# Phosphorylation sites in mouse NIH3T3 fibroblasts transformed by Erk1 R84S, with versus without the Erk inhibitor BVD-523 [1-241 of 724]

NIH3T3 fibroblasts transformed by the intrinsically active human Erk1 R84S mutant were treated with the ATP-competitive Erk1/2 inhibitor BVD-523 (ulixertinib) or left untreated, and harvested 3 days after plating. In these cells Erk phosphorylation is normally suppressed by strong negative feedback, and Erk inhibitors were reported to restore it. Phosphopeptides were enriched on IMAC before label-free mass spectrometry.

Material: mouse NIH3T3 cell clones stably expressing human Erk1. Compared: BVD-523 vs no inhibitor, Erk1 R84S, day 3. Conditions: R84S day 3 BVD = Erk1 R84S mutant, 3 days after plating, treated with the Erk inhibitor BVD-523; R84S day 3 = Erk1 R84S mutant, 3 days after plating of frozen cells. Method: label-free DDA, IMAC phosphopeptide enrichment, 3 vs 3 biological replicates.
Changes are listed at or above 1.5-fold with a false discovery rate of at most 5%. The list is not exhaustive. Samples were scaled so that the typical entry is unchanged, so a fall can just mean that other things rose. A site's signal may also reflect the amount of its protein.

Of 7798 phosphorylation sites compared, 141 were higher and 583 lower in “R84S day 3 BVD” than in “R84S day 3”.

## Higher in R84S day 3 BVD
- Eif3b S84 [Q8JZQ9]; 15-fold, 3/3 agree
- Srrm2 S1457 [Q8BTI8]; 12-fold, 3/3 agree
- Nfatc2ip S83 [O09130]; 12-fold, 3/3 agree
- Tra2b S99 [P62996]; 12-fold, 3/3 agree
- Tcof1 S538 [O08784]; 10-fold, 3/3 agree
- Mapk1 Y185 [P63085]; 10-fold, 3/3 agree
- Prrc2c S1242 [Q3TLH4]; 10-fold, 3/3 agree
- Ulk1 S637 [O70405]; 9.7-fold, 3/3 agree
- Nfatc2ip S81 [O09130]; 9.3-fold, 3/3 agree
- Nfatc2ip S79 [O09130]; 9.3-fold, 3/3 agree
- Tcof1 S499 [O08784]; 9.2-fold, 3/3 agree
- Tcof1 S603 [O08784]; 9.1-fold, 3/3 agree
- Tcof1 S494 [O08784]; 8.9-fold, 3/3 agree
- Ncl S40 [P09405]; 8.5-fold, 3/3 agree
- Nucks1 S144 [Q80XU3]; 8.5-fold, 3/3 agree
- Tcof1 S613 [O08784]; 8.4-fold, 3/3 agree
- Tcof1 T996 [O08784]; 8.2-fold, 3/3 agree
- Srrm2 S1611 [Q8BTI8]; 7.5-fold, 2/2 agree
- Tcof1 S433 [O08784]; 7.2-fold, 3/3 agree
- Msh6 S252 [P54276]; 6.9-fold, 3/3 agree
- Ncl S28 [P09405]; 6.8-fold, 3/3 agree
- Eif5b S191 [Q05D44]; 6.7-fold, 3/3 agree
- Ncl S41 [P09405]; 6.6-fold, 3/3 agree
- Tmpo S411 [Q61033]; 6.6-fold, 3/3 agree
- Rpl3 S13 [P27659]; 6.5-fold, 3/3 agree
- Esf1 S688 [Q3V1V3]; 6.5-fold, 3/3 agree
- Nucks1 S132 [Q80XU3]; 6.5-fold, 3/3 agree
- Mki67 S3061 [E9PVX6]; 6.4-fold, 3/3 agree
- Esf1 S689 [Q3V1V3]; 6-fold, 3/3 agree
- Hirip3 S208 [Q8BLH7]; 5.8-fold, 3/3 agree
- Leo1 S301 [Q5XJE5]; 5.7-fold, 3/3 agree
- Hirip3 S205 [Q8BLH7]; 5.6-fold, 3/3 agree
- Clasrp S495 [Q8CFC7]; 5.5-fold, 3/3 agree
- Ahctf1 S1928 [Q8CJF7]; 5.4-fold, 3/3 agree
- Ctr9 S1100 [Q62018]; 5-fold, 3/3 agree
- Rai14 S399 [Q9EP71]; 4.8-fold, 3/3 agree
- Vcan S2589 [Q62059]; 4.7-fold, 3/3 agree
- Tcof1 S609 [O08784]; 4.7-fold, 3/3 agree
- Srrm2 S344 [Q8BTI8]; 4.7-fold, 3/3 agree
- Rpl13 S77 [P47963]; 4.7-fold, 3/3 agree
- Gtf2f1 S224 [Q3THK3]; 4.5-fold, 3/3 agree
- Tanc1 S211 [Q0VGY8]; 4.5-fold, 3/3 agree
- Map4 S630 [P27546]; 4.4-fold, 3/3 agree
- Lpin2 S174 [Q99PI5]; 4.4-fold, 3/3 agree
- Cmtr1 S54 [Q9DBC3]; 4.3-fold, 3/3 agree
- Prpf40a S929 [Q9R1C7]; 4.2-fold, 3/3 agree
- Usp10 S208 [P52479]; 4.1-fold, 2/2 agree
- Tmpo S310 [Q61033]; 4.1-fold, 3/3 agree
- Akt1 S129 [P31750]; 4.1-fold, 3/3 agree
- Ptpn12 S606 [P35831]; 4.1-fold, 3/3 agree
- Pcm1 S542 [Q9R0L6]; 3.8-fold, 3/3 agree
- Tjp1 S175 [P39447]; 3.8-fold, 3/3 agree
- Usp4 S680 [P35123]; 3.6-fold, 3/3 agree
- Inf2 S1228 [Q0GNC1]; 3.6-fold, 3/3 agree
- Dap S51 [Q91XC8]; 3.6-fold, 3/3 agree
- Pea15 S116 [Q62048]; 3.5-fold, 3/3 agree
- Thrap3 S53 [Q569Z6]; 3.5-fold, 3/3 agree
- Zzef1 S1515 [Q5SSH7]; 3.5-fold, 3/3 agree
- Dbndd2 S142 [Q9CRD4]; 3.5-fold, 3/3 agree
- Srrt T543 [Q99MR6]; 3.3-fold, 3/3 agree
- Akap13 S1892 [E9Q394]; 3.3-fold, 3/3 agree
- Zc3h18 S33 [Q0P678]; 3.2-fold, 3/3 agree
- Morc2a S854 [Q69ZX6]; 3.2-fold, 2/2 agree
- Prrc2c T1238 [Q3TLH4]; 3.2-fold, 3/3 agree
- Camk2d S280 [Q6PHZ2]; 3.2-fold, 3/3 agree
- Prpf40a S934 [Q9R1C7]; 3.2-fold, 3/3 agree
- Hps5 S461 [P59438]; 3.1-fold, 3/3 agree
- Map1a S2226 [Q9QYR6]; 3.1-fold, 3/3 agree
- Iws1 S211 [Q8C1D8]; 3.1-fold, 3/3 agree
- Prrc2c T1240 [Q3TLH4]; 3.1-fold, 3/3 agree
- Thrap3 S55 [Q569Z6]; 3.1-fold, 3/3 agree
- Ctr9 S1021 [Q62018]; 3.1-fold, 3/3 agree
- Ctr9 S1020 [Q62018]; 3.1-fold, 3/3 agree
- Ncor2 S750 [Q9WU42]; 3.1-fold, 3/3 agree
- Ubap2l S490 [Q80X50]; 3-fold, 3/3 agree
- Wbp11 S283 [Q923D5]; 3-fold, 3/3 agree
- Srrm2 S1453 [Q8BTI8]; 3-fold, 3/3 agree
- Leo1 S611 [Q5XJE5]; 2.9-fold, 3/3 agree
- Hnrnpul2 S183 [Q00PI9]; 2.9-fold, 3/3 agree
- Trmt10c S85 [Q3UFY8]; 2.9-fold, 3/3 agree
- Iws1 S307 [Q8C1D8]; 2.9-fold, 3/3 agree
- Paf1 S460 [Q8K2T8]; 2.9-fold, 3/3 agree
- Rbm10 S738 [Q99KG3]; 2.9-fold, 3/3 agree
- Psip1 S118 [Q99JF8]; 2.8-fold, 3/3 agree
- Rplp2 S86 [P99027]; 2.8-fold, 3/3 agree
- Hmga1 S9 [P17095]; 2.8-fold, 3/3 agree
- Sec62 S335 [Q8BU14]; 2.7-fold, 3/3 agree
- Trappc12 S128 [Q8K2L8]; 2.7-fold, 3/3 agree
- Dkc1 S455 [Q9ESX5]; 2.7-fold, 3/3 agree
- Ppp1r7 S12 [Q3UM45]; 2.6-fold, 3/3 agree
- Aebp2 S24 [Q9Z248]; 2.6-fold, 3/3 agree
- Rmdn3 S193 [Q3UJU9]; 2.6-fold, 3/3 agree
- Srrm2 S1537 [Q8BTI8]; 2.6-fold, 3/3 agree
- Srrm1 S795 [Q52KI8]; 2.6-fold, 3/3 agree
- Pgk1 S415 [P09411]; 2.6-fold, 3/3 agree
- Arhgap31 S765 [A6X8Z5]; 2.6-fold, 3/3 agree
- Aatf T281 [Q9JKX4]; 2.6-fold, 3/3 agree
- Leo1 S278 [Q5XJE5]; 2.5-fold, 3/3 agree
- Aff4 S387 [Q9ESC8]; 2.5-fold, 3/3 agree
- Eif5b S184 [Q05D44]; 2.4-fold, 3/3 agree
- Cdk10 T196 [Q3UMM4]; 2.4-fold, 3/3 agree
- Paf1 S466 [Q8K2T8]; 2.4-fold, 3/3 agree
- Cdk13 S398 [Q69ZA1]; 2.4-fold, 3/3 agree
- Tsc22d4 S189 [Q9EQN3]; 2.3-fold, 3/3 agree
- Zc3hc1 S358 [Q80YV2]; 2.3-fold, 3/3 agree
- Nol7 S129 [Q9D7Z3]; 2.3-fold, 3/3 agree
- Eif5b S187 [Q05D44]; 2.3-fold, 3/3 agree
- Srsf7 S216 [Q8BL97]; 2.3-fold, 3/3 agree
- Ctps1 S575 [P70698]; 2.2-fold, 3/3 agree
- Eif5b S183 [Q05D44]; 2.2-fold, 3/3 agree
- Thrap3 S240 [Q569Z6]; 2.2-fold, 3/3 agree
- Tfe3 S545 [Q64092]; 2.2-fold, 3/3 agree
- Leo1 S280 [Q5XJE5]; 2.2-fold, 3/3 agree
- Rps3a S263 [P97351]; 2.2-fold, 3/3 agree
- Tra2a S14 [Q6PFR5]; 2.2-fold, 3/3 agree
- Mcm2 S26 [P97310]; 2.2-fold, 3/3 agree
- Paf1 S456 [Q8K2T8]; 2.1-fold, 3/3 agree
- Map1b S1153 [P14873]; 2.1-fold, 3/3 agree
- Arhgef2 S646 [Q60875]; 2.1-fold, 3/3 agree
- Prrx1 S72 [P63013]; 2.1-fold, 3/3 agree

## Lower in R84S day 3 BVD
- Smarcc2 S306 [Q6PDG5]; 84-fold, 2/2 agree
- Mycbpap S770 [Q5SUV2]; 79-fold, 3/3 agree
- Plekho1 S213 [Q9JIY0]; 45-fold, 2/2 agree
- Mybbp1a T1256 [Q7TPV4]; 25-fold, 3/3 agree
- Sptbn1 S2163 [Q62261]; 20-fold, 2/2 agree
- Mybbp1a S1318 [Q7TPV4]; 17-fold, 3/3 agree
- Pakap S936 [O54931]; 16-fold, 3/3 agree
- Rbl1 T369 [Q64701]; 16-fold, 2/2 agree
- Rbl1 T385 [Q64701]; 15-fold, 3/3 agree
- Itprid2 S330 [Q922B9]; 15-fold, 2/2 agree
- Iws1 S666 [Q8C1D8]; 14-fold, 2/2 agree
- Cep170 S1384 [Q6A065]; 12-fold, 2/2 agree
- Itprid2 S326 [Q922B9]; 11-fold, 2/2 agree
- Irf2bpl S69 [Q8K3X4]; 11-fold, 2/2 agree
- Sipa1 S53 [P46062]; 11-fold, 2/2 agree
- Septin7 T425 [O55131]; 10-fold, 3/3 agree
- Specc1 S914 [Q5SXY1]; 10-fold, 2/2 agree
- Rb1 S788 [P13405]; 10-fold, 3/3 agree
- Bin1 S332 [O08539]; 10-fold, 3/3 agree
- Rai14 S293 [Q9EP71]; 9.8-fold, 2/2 agree
- Ctnnb1 S675 [Q02248]; 9.7-fold, 2/2 agree
- Sipa1l1 S288 [Q8C0T5]; 9.5-fold, 3/3 agree
- Prrc2b S415 [Q7TPM1]; 9.4-fold, 3/3 agree
- Anln S637 [Q8K298]; 9.1-fold, 3/3 agree
- Zfp36l2 S428 [P23949]; 9-fold, 3/3 agree
- Ncoa3 S847 [O09000]; 8.7-fold, 3/3 agree
- Cobll1 S384 [Q3UMF0]; 8.3-fold, 2/2 agree
- Rbl1 S640 [Q64701]; 8.2-fold, 2/2 agree
- Myo9b S1325 [Q9QY06]; 8.1-fold, 3/3 agree
- Epb41l2 S630 [O70318]; 8-fold, 2/2 agree
- Abi1 S222 [Q8CBW3]; 8-fold, 3/3 agree
- Cdc42ep4 S136 [Q9JM96]; 7.9-fold, 3/3 agree
- Irs1 S1097 [P35569]; 7.9-fold, 3/3 agree
- Zfp36l2 S127 [P23949]; 7.8-fold, 3/3 agree
- Irf2bp2 S226 [E9Q1P8]; 7.8-fold, 2/2 agree
- Larp1 T765 [Q6ZQ58]; 7.7-fold, 3/3 agree
- Cobll1 S1266 [Q3UMF0]; 7.6-fold, 3/3 agree
- Sptbn1 S2357 [Q62261]; 7.5-fold, 3/3 agree
- Akt1s1 T247 [Q9D1F4]; 7.4-fold, 3/3 agree
- Rps6 S244 [P62754]; 7.2-fold, 3/3 agree
- Peak1 T1154 [Q69Z38]; 7.2-fold, 3/3 agree
- Ppp2r5a S42 [Q6PD03]; 7.2-fold, 2/2 agree
- Dock7 S439 [Q8R1A4]; 7.2-fold, 3/3 agree
- Gapvd1 S902 [Q6PAR5]; 7.1-fold, 3/3 agree
- Scrib S1389 [Q80U72]; 7.1-fold, 2/2 agree
- Zfp36l1 S54 [P23950]; 7-fold, 2/2 agree
- Dock7 S1422 [Q8R1A4]; 7-fold, 3/3 agree
- Nes S894 [Q6P5H2]; 6.9-fold, 2/2 agree
- Tcof1 T324 [O08784]; 6.9-fold, 3/3 agree
- Prrc2a S454 [Q7TSC1]; 6.8-fold, 3/3 agree
- Nav1 S810 [Q8CH77]; 6.8-fold, 3/3 agree
- Tns2 S835 [Q8CGB6]; 6.6-fold, 3/3 agree
- Tmpo T207 [Q61029]; 6.5-fold, 3/3 agree
- Smtn S798 [Q921U8]; 6.5-fold, 3/3 agree
- Phlda3 S117 [Q9WV95]; 6.4-fold, 2/2 agree
- Nfix S265 [P70257]; 6.4-fold, 2/2 agree
- Incenp S284 [Q9WU62]; 6.4-fold, 3/3 agree
- Otud7b S100 [B2RUR8]; 6.3-fold, 3/3 agree
- Afdn S216 [Q9QZQ1]; 6.3-fold, 3/3 agree
- Afdn T1330 [Q9QZQ1]; 6.2-fold, 3/3 agree
- Ptpn21 S637 [Q62136]; 6.2-fold, 3/3 agree
- Gas2l1 S493 [Q8JZP9]; 6.1-fold, 2/2 agree
- Tmpo S264 [Q61029]; 6.1-fold, 2/2 agree
- Epb41l1 S510 [Q9Z2H5]; 6-fold, 2/2 agree
- Sh3d19 S368 [Q91X43]; 6-fold, 3/3 agree
- Clasp1 S594 [Q80TV8]; 6-fold, 3/3 agree
- Pdlim2 S210 [Q8R1G6]; 6-fold, 2/2 agree
- Vasp S235 [P70460]; 6-fold, 2/2 agree
- Arhgap28 S640 [Q8BN58]; 6-fold, 2/2 agree
- Rtkn S220 [Q8C6B2]; 5.9-fold, 3/3 agree
- Pdgfrb S996 [P05622]; 5.9-fold, 3/3 agree
- Rbl1 S1036 [Q64701]; 5.9-fold, 3/3 agree
- Eml3 S177 [Q8VC03]; 5.8-fold, 3/3 agree
- Pank2 S55 [Q7M753]; 5.8-fold, 3/3 agree
- Chtf18 S91 [Q8BIW9]; 5.8-fold, 3/3 agree
- Klc2 S575 [O88448]; 5.8-fold, 3/3 agree
- Alkbh5 S372 [Q3TSG4]; 5.8-fold, 2/2 agree
- Afdn S1795 [Q9QZQ1]; 5.8-fold, 2/2 agree
- Taok1 S445 [Q5F2E8]; 5.7-fold, 3/3 agree
- Akap13 S1839 [E9Q394]; 5.7-fold, 2/2 agree
- Dbnl T299 [Q62418]; 5.7-fold, 3/3 agree
- Tns2 S648 [Q8CGB6]; 5.7-fold, 3/3 agree
- Mast4 S1465 [Q811L6]; 5.7-fold, 2/2 agree
- Ubap2l S436 [Q80X50]; 5.6-fold, 3/3 agree
- Ufd1 S299 [P70362]; 5.6-fold, 3/3 agree
- Rhbdf1 S51 [Q6PIX5]; 5.6-fold, 2/2 agree
- Zc3h11a S740 [Q6NZF1]; 5.6-fold, 3/3 agree
- Sh3pxd2b S528 [A2AAY5]; 5.5-fold, 3/3 agree
- Dock7 S1305 [Q8R1A4]; 5.5-fold, 3/3 agree
- Arhgap21 S1848 [Q6DFV3]; 5.5-fold, 3/3 agree
- Abi1 S231 [Q8CBW3]; 5.5-fold, 3/3 agree
- Map3k2 S153 [Q61083]; 5.4-fold, 2/2 agree
- Bbx S242 [Q8VBW5]; 5.4-fold, 2/2 agree
- Map7d1 S95 [A2AJI0]; 5.4-fold, 3/3 agree
- Tbc1d12 S205 [Q6A039]; 5.4-fold, 3/3 agree
- Topors S568 [Q80Z37]; 5.3-fold, 3/3 agree
- Phldb1 S565 [Q6PDH0]; 5.3-fold, 3/3 agree
- Farp2 S375 [Q91VS8]; 5.3-fold, 2/2 agree
- Sh3gl1 S288 [Q62419]; 5.3-fold, 2/2 agree
- Pum2 S587 [Q80U58]; 5.3-fold, 3/3 agree
- Tmem230 S24 [Q8CIB6]; 5.2-fold, 3/3 agree
- Ap1m1 T152 [P35585]; 5.2-fold, 3/3 agree
- Farp1 S373 [F8VPU2]; 5.2-fold, 3/3 agree
- Dennd4c S1043 [A6H8H2]; 5.2-fold, 2/2 agree
- Arfgap3 S241 [Q9D8S3]; 5.2-fold, 3/3 agree
- Anln S96 [Q8K298]; 5.2-fold, 2/2 agree
- Map4k4 S894 [P97820]; 5.2-fold, 3/3 agree
- Prpf6 T266 [Q91YR7]; 5.1-fold, 2/2 agree
- Dst S7333 [Q91ZU6]; 5.1-fold, 3/3 agree
- Wiz T1049 [O88286]; 5.1-fold, 3/3 agree
- Tsc2 S939 [Q61037]; 5.1-fold, 2/2 agree
- Ybx3 S328 [Q9JKB3]; 5.1-fold, 3/3 agree
- Dgkd S44 [E9PUQ8]; 5.1-fold, 2/2 agree
- Tacc1 S376 [Q6Y685]; 5.1-fold, 2/2 agree
- Fam114a1 S262 [Q9D281]; 5-fold, 2/2 agree
- Mast4 S1368 [Q811L6]; 5-fold, 2/2 agree
- Eps8 S684 [Q08509]; 5-fold, 3/3 agree
- Acad9 T482 [Q8JZN5]; 5-fold, 3/3 agree
- Cavin1 S302 [O54724]; 5-fold, 3/3 agree
- Arhgef17 S414 [Q80U35]; 4.9-fold, 2/2 agree
- Ptpn12 S448 [P35831]; 4.9-fold, 2/2 agree

Endogenous Erk2 activation-loop phosphorylation (Mapk1 Y185) rises about tenfold with the inhibitor. At the same time, cyclin-dependent kinase sites on the pocket proteins fall, including Rb1 S788 and Rbl1 T369, T385 and S640. Several treacle (Tcof1) and nucleolin sites increase, as does Ulk1 S637.